# Su(var)2-HP2 – Su(Var)2-HP2, isoform A, Drosophila melanogaster [A1Z9S6]

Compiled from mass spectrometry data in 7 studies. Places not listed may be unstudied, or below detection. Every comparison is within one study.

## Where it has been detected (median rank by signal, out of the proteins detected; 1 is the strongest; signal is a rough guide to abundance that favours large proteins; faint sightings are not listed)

S2R+ cells: #1800 of 4200 (1 study)
prepupa: #2600 of 6900 (1 study)
larva: #2500 of 5000 (1 study)
testis: #3900 of 5700 (1 study)

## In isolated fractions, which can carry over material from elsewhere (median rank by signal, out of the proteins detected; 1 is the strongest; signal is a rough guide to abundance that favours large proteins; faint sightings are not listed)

embryo, nuclear matrix: #320 of 1300 (1 study)
Kc167 cells, nucleus: #850 of 3600 (1 study)

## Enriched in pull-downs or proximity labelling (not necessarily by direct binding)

hangover-GFP anti-GFP IP vs untagged control anti-GFP IP — nuclear extracts of Drosophila S2 cells — 20-fold (n=3)

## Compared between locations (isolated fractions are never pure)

jump muscle vs flight muscle — Drosophila melanogaster — 1.6-fold higher (n=2)